**BP3440 – Exported protein in Bordetella pertussis**

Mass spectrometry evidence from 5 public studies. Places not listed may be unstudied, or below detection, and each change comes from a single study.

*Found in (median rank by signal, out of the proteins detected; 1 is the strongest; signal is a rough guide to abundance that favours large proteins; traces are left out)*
cultured cells [no. 270 of 1500 (4 studies, 170 to 780)]

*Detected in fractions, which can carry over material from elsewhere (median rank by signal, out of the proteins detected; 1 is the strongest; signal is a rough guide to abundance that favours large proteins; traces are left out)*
cultured cells, culture medium [no. 53 of 710 (1 study)]

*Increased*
hfq deletion vs wild type, both in iron-replete medium [Bordetella pertussis Tohama I cultured in Steiner-Scholte medium]: 1.9-fold (n=4)
JN1 rplN 5'-UTR mutant vs wild type [Bordetella pertussis Tohama I bacterial cells grown in Stainer-Scholte medium]: 2.2-fold (n=3)
JN1 rplN 5'-UTR mutant vs wild type [TCA-precipitated culture supernatant of Bordetella pertussis Tohama I grown in Stainer-Scholte medium]: 3.1-fold (n=3)
26 h vs 22 h of batch culture [Bordetella pertussis Tohama I cells from batch bioreactor cultures in chemically defined Stainer-Scholte-derived medium]: 1.6-fold (n=3)

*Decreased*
iron-depleted vs iron-replete medium, hfq mutant [Bordetella pertussis Tohama I cultured in Steiner-Scholte medium]: 3.6-fold (n=4)
18 h 45 min vs 12 h of batch culture [Bordetella pertussis Tohama I cells from batch bioreactor cultures in chemically defined Stainer-Scholte-derived medium]: 1.8-fold (n=3)